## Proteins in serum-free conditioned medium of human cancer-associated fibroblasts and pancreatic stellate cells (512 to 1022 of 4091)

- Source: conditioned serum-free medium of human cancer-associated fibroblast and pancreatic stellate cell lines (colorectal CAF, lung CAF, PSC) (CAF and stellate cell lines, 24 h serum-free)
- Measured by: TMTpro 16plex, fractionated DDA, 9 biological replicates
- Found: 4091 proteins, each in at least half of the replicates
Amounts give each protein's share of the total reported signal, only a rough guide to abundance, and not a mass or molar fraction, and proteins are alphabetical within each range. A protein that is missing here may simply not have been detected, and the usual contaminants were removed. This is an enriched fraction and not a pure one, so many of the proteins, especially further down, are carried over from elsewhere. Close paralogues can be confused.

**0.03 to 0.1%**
ABCE1 [P61221]; ABCF1 [Q8NE71]; ACO1 [P21399]; ACOT7 [O00154]; ADM [P35318]; ADSS2 [P30520]; AHNAK2 [Q8IVF2]; AHSA1 [O95433]; AIFM1 [O95831]; AIMP1 [Q12904]; ALDH1A3 [P47895]; ALDH7A1 [P49419]; ANLN [Q9NQW6].
AP2A1 [O95782]; AP2B1 [P63010]; AP2M1 [Q96CW1]; APEX1 [P27695]; ARHGDIA [P52565]; ARPC1B [O15143]; ATP5F1B [P06576]; ATP6AP2 [O75787]; ATP6V1A [P38606]; BAG3 [O95817]; BLMH [Q13867]; CAPG [P40121]; CAPN1 [P07384].
CAPRIN1 [Q14444]; CAPZA1 [P52907]; CARS1 [P49589]; CAT [P04040]; CBR1 [P16152]; CCAR2 [Q8N163]; CD248 [Q9HCU0]; CD2AP [Q9Y5K6]; CDC37 [Q16543]; CDC5L [Q99459]; CDH11 [P55287]; CDH13 [P55290]; CDV3 [Q9UKY7].
CEMIP [Q8WUJ3]; CEP170 [Q5SW79]; CKAP5 [Q14008]; CLTA [P09496]; CLTB [P09497]; CLUH [O75153]; CMPK1 [P30085]; CNDP2 [Q96KP4]; CNN3 [Q15417]; COL8A1 [P27658]; CPA4 [Q9UI42]; CRIM1 [Q9NZV1]; CRYZ [Q08257].
CSDE1 [O75534]; CST3 [P01034]; CTNNB1 [P35222]; CTSC [P53634]; DBI [P07108]; DBNL [Q9UJU6]; DDAH1 [O94760]; DDX17 [Q92841]; DDX42 [Q86XP3]; DIAPH1 [O60610]; DKK1 [O94907]; DNPEP [Q9ULA0]; DPYSL3 [Q14195].
DSG2 [Q14126]; DYNC1I2 [Q13409]; ECH1 [Q13011]; EFEMP2 [O95967]; EFHD2 [Q96C19]; EGFR [P00533]; EIF2A [Q9BY44]; EIF2S1 [P05198]; EIF2S3 [P41091]; EIF3E [P60228]; EIF3G [O75821]; EIF3J [O75822]; EIF3L [Q9Y262].
EIF4H [Q15056]; EIF5 [P55010]; ELAVL1 [Q15717]; EMILIN1 [Q9Y6C2]; (Bos taurus) 55 kDa protein (ENSEMBL:ENSBTAP00000018574); ERP29 [P30040]; ETF1 [P62495]; FARSB [Q9NSD9]; FHL2 [Q14192]; FKBP3 [Q00688]; FUS [P35637]; G3BP1 [Q13283]; GALNT2 [Q10471].
GCN1 [Q92616]; GDA [Q9Y2T3]; GDI1 [P31150]; GFPT1 [Q06210]; GGCT [O75223]; GNS [P15586]; GOLGB1 [Q14789]; GREM1 [O60565]; GRN [P28799]; GSTO1 [P78417]; HEXA [P06865]; HMGB1 [P09429]; HNRNPA3 [P51991].
HNRNPAB [Q99729]; HNRNPD [Q14103]; HTRA1 [Q92743]; HUWE1 [Q7Z6Z7]; IDE [P14735]; IPO7 [O95373]; ITGA2 [P17301]; LAMB2 [P55268]; LGALS3 [P17931]; LOX [P28300]; LRPPRC [P42704]; LTBP3 [Q9NS15]; LTBP4 [Q8N2S1].
MAN2B1 [O00754]; MAPRE1 [Q15691]; MARS1 [P56192]; MAT2A [P31153]; MATR3 [P43243]; MCM4 [P33991]; MCM7 [P33993]; ME1 [P48163]; MGAT5 [Q09328]; MMP14 [P50281]; MYDGF [Q969H8]; MYL12B [O14950]; MYOF [Q9NZM1].
NEDD8 [Q15843]; NIT2 [Q9NQR4]; NPC2 [P61916]; NRCAM [Q92823]; NRDC [O43847]; NSFL1C [Q9UNZ2]; NT5E [P21589]; P4HA1 [P13674]; PACSIN2 [Q9UNF0]; PAFAH1B1 [P43034]; PAPPA [Q13219]; PDCD5 [O14737]; PDLIM5 [Q96HC4].
PDLIM7 [Q9NR12]; PEPD [P12955]; PFAS [O15067]; PGM2 [Q96G03]; PLIN3 [O60664]; PPP1R12A [O14974]; PRDX2 [P32119]; PRDX3 [P30048]; PRDX4 [Q13162]; PRDX5 [P30044]; PREP [P48147]; PRMT1 [Q99873]; PRPF19 [Q9UMS4].
PRSS23 [O95084]; PSMA4 [P25789]; PSMA5 [P28066]; PSMB1 [P20618]; PSMB4 [P28070]; PSMB7 [Q99436]; PSMC4 [P43686]; PSMC5 [P62195]; PSMC6 [P62333]; PSMD11 [O00231]; PSMD12 [O00232]; PSMD13 [Q9UNM6]; PTGR1 [Q14914].
PTK7 [Q13308]; PTMA [P06454]; PTMS [P20962]; PTPN11 [Q06124]; PUF60 [Q9UHX1]; RAB7A [P51149]; RANBP2 [P49792]; RBM25 [P49756]; RBMX [P38159]; RCC2 [Q9P258]; RCN2 [Q14257]; (Bos taurus) similar to endopin 2B (REFSEQ:XP_001252647); RO60 [P10155].
RPL12 [P30050]; RPL13A [P40429]; RPL17 [P18621]; RPL18A [Q02543]; RPL19 [P84098]; RPL21 [P46778]; RPL27 [P61353]; RPL30 [P62888]; RPL35A [P18077]; RPS10 [P46783]; RPS18 [P62269]; RPS21 [P63220]; RSL1D1 [O76021].
RTCB [Q9Y3I0]; RUVBL1 [Q9Y265]; SAFB [Q15424]; SARNP [P82979]; SARS1 [P49591]; SART1 [O43290]; SEC23A [Q15436]; SEC24C [P53992]; SEMA3C [Q99985]; SFN [P31947]; SLC38A10 [Q9HBR0]; SLC3A2 [P08195]; SLK [Q9H2G2].
SMC2 [O95347]; SMC4 [Q9NTJ3]; SNRPA [P09012]; SOD2 [P04179]; SORD [Q00796]; SPINT1 [O43278]; SPON2 [Q9BUD6]; SRGN [P10124]; SRPX [P78539]; SRSF3 [P84103]; ST13 [P50502]; SUB1 [P53999]; SUPT6H [Q7KZ85].
TFG [Q92734]; TFPI [P10646]; TGFB1 [P01137]; THRAP3 [Q9Y2W1]; TJP2 [Q9UDY2]; TNFRSF11B [O00300]; TPT1 [P13693]; TXNL1 [O43396]; UAP1 [Q16222]; UBA2 [Q9UBT2]; UBAP2L [Q14157]; UGDH [O60701]; UPF1 [Q92900].
USO1 [O60763]; USP14 [P54578]; USP5 [P45974]; USP7 [Q93009]; VASP [P50552]; VCAM1 [P19320]; VGF [O15240]; WDHD1 [O75717]; YARS1 [P54577]; YWHAB [P31946]; YWHAH [Q04917].

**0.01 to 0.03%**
ACAT1 [P24752]; ACTL6A [O96019]; ADA [P00813]; ADK [P55263]; AK1 [P00568]; AK2 [P54819]; ALDH9A1 [P49189]; ANGPTL2 [Q9UKU9]; AP1G1 [O43747]; API5 [Q9BZZ5]; ARHGAP1 [Q07960]; ARPC3 [O15145]; ARPC4 [P59998]; ARPC5 [O15511]; ASL [P04424]; ASNS [P08243]; ASS1 [P00966]; ATP5F1A [P25705]; ATP5IF1 [Q9UII2]; ATP6V1B2 [P21281]; ATXN2L [Q8WWM7]; AXL [P30530]; BCAM [P50895]; BCAP31 [P51572]; BIN1 [O00499]; BSG [P35613].
BTD [P43251]; BUB3 [O43684]; BZW1 [Q7L1Q6]; BZW2 [Q9Y6E2]; C1QBP [Q07021]; CACYBP [Q9HB71]; CANT1 [Q8WVQ1]; CANX [P27824]; CAV1 [Q03135]; CBX3 [Q13185]; CCDC124 [Q96CT7]; CCDC50 [Q8IVM0]; CCDC6 [Q16204]; CCN3 [P48745]; CD59 [P13987]; CDH1 [P12830]; CFB [P00751]; CFL2 [Q9Y281]; CHID1 [Q9BWS9]; CHMP5 [Q9NZZ3]; CLIC4 [Q9Y696]; CMAS [Q8NFW8]; CNN2 [Q99439]; CNPY2 [Q9Y2B0]; COPS4 [Q9BT78]; CORO1B [Q9BR76].
CPE [P16870]; CRISPLD2 [Q9H0B8]; CRK [P46108]; CRTAP [O75718]; CS [O75390]; CSRP1 [P21291]; CTSH [P09668]; CTSL [P07711]; CTSV [O60911]; CTSZ [Q9UBR2]; CUL1 [Q13616]; CUL4B [Q13620]; DDX39B [Q13838]; DDX6 [P26196]; DEK [P35659]; DKC1 [O60832]; DLST [P36957]; DNAJC8 [O75937]; DNM1L [O00429]; DPP9 [Q86TI2]; DSTN [P60981]; ECPAS [Q5VYK3]; EDF1 [O60869]; EHD1 [Q9H4M9]; EIF1AX [P47813]; EIF3D [O15371].
EIF3H [O15372]; EIF3I [Q13347]; EML4 [Q9HC35]; ENAH [Q8N8S7]; ENO2 [P09104]; ENO3 [P13929]; (Bos taurus) similar to apolipoprotein B, partial (ENSEMBL:ENSBTAP00000032840); EPHA2 [P29317]; ERC1 [Q8IUD2]; ERO1A [Q96HE7]; EXT1 [Q16394]; FAH [P16930]; FAM120A [Q9NZB2]; FBLN2 [P98095]; FDPS [P14324]; FERMT2 [Q96AC1]; FLII [Q13045]; FTL [P02792]; FXR1 [P51114]; GAA [P10253]; GALNT5 [Q7Z7M9]; GAS6 [Q14393]; GBA1 [P04062]; GBE1 [Q04446]; GLO1 [Q04760]; GLRX3 [O76003].
GNPDA1 [P46926]; GOLGA3 [Q08378]; GTF2I [P78347]; HCFC1 [P51610]; HEBP2 [Q9Y5Z4]; HMCN1 [Q96RW7]; HMGN3 [Q15651]; HMGN4 [O00479]; HNRNPDL [O14979]; HNRNPF [P52597]; HNRNPH3 [P31942]; HNRNPR [O43390]; HNRNPUL1 [Q9BUJ2]; HPRT1 [P00492]; HTRA3 [P83110]; IGF2 [P01344]; IGFBP2 [P18065]; IMPDH2 [P12268]; IPO9 [Q96P70]; ITGA6 [P23229]; ITGB4 [P16144]; ITGBL1 [O95965]; JPT1 [Q9UK76]; JPT2 [Q9H910]; KHDRBS1 [Q07666]; KLC1 [Q07866].
KLK10 [O43240]; KLK6 [Q92876]; KPNA2 [P52292]; LAMB3 [Q13751]; LARP1 [Q6PKG0]; LDLR [P01130]; LFNG [Q8NES3]; LGMN [Q99538]; MAN1A1 [P33908]; MANBA [O00462]; MAP1A [P78559]; MATN2 [O00339]; MCAM [P43121]; MCM5 [P33992]; MDK [P21741]; MMP10 [P09238]; MTPN [P58546]; NAA25 [Q14CX7]; NACA [Q13765]; NAGLU [P54802]; NANS [Q9NR45]; NAP1L1 [P55209]; NAP1L4 [Q99733]; NCKAP1 [Q9Y2A7]; NENF [Q9UMX5]; NEO1 [Q92859].
NLN [Q9BYT8]; NRP2 [O60462]; NSUN2 [Q08J23]; NUDT5 [Q9UKK9]; OLA1 [Q9NTK5]; OTUB1 [Q96FW1]; OXCT1 [P55809]; PABPC4 [Q13310]; PAK2 [Q13177]; PALLD [Q8WX93]; PAMR1 [Q6UXH9]; PBDC1 [Q9BVG4]; PCDH1 [Q08174]; PCMT1 [P22061]; PCNP [Q8WW12]; PCSK9 [Q8NBP7]; PEA15 [Q15121]; PFDN2 [Q9UHV9]; PFDN6 [O15212]; PGLS [O95336]; PHGDH [O43175]; PITRM1 [Q5JRX3]; PLXNB2 [O15031]; PPIF [P30405]; PPP1R18 [Q6NYC8]; PPP1R7 [Q15435].
PPP5C [P53041]; PRKAR2A [P13861]; PSMB3 [P49720]; PSMB6 [P28072]; PSMD14 [O00487]; PSMD4 [P55036]; PSMD5 [Q16401]; PSMD6 [Q15008]; PSME2 [Q9UL46]; PSME3 [P61289]; PTPRS [Q13332]; RAB11B [Q15907]; RALY [Q9UKM9]; RANBP1 [P43487]; RNASET2 [O00584]; ROCK2 [O75116]; RPA1 [P27694]; RPL14 [P50914]; RPL18 [Q07020]; RPL23 [P62829]; RPL23A [P62750]; RPL32 [P62910]; RPL34 [P49207]; RPS14 [P62263]; RPS15A [P62244]; RPS19 [P39019].
RPS23 [P62266]; RPS24 [P62847]; RPS25 [P62851]; RPS7 [P62081]; RRM1 [P23921]; RSF1 [Q96T23]; RTRAF [Q9Y224]; S100A13 [Q99584]; SAE1 [Q9UBE0]; SART3 [Q15020]; SCRN1 [Q12765]; SDCBP [O00560]; SEC31A [O94979]; SERPINB9 [P50453]; SF1 [Q15637]; SH3GL1 [Q99961]; SHMT2 [P34897]; SIAE [Q9HAT2]; SMAP [O00193]; SMS [P52788]; SNRPD2 [P62316]; SNRPG [P62308]; SNW1 [Q13573]; SRPX2 [O60687]; SRRT [Q9BXP5]; SRSF7 [Q16629].
SSBP1 [Q04837]; ST14 [Q9Y5Y6]; STAT3 [P40763]; STRAP [Q9Y3F4]; SUGT1 [Q9Y2Z0]; SUPT5H [O00267]; TES [Q9UGI8]; TFPI2 [P48307]; THBS3 [P49746]; TINAGL1 [Q9GZM7]; TMOD3 [Q9NYL9]; TOP2A [P11388]; TP53I3 [Q53FA7]; TPD52L2 [O43399]; TPM2 [P07951]; TPX2 [Q9ULW0]; TRAP1 [Q12931]; TSN [Q15631]; TUBB [P07437]; TXLNA [P40222]; TXNDC12 [O95881]; U2AF2 [P26368]; VASN [Q6EMK4]; VAT1 [Q99536]; XPNPEP1 [Q9NQW7]; XPO7 [Q9UIA9].
XPOT [O43592]; YAP1 [P46937]; YBX1 [P67809]; ZC3H15 [Q8WU90]; ZC3H18 [Q86VM9]; ZPR1 [O75312].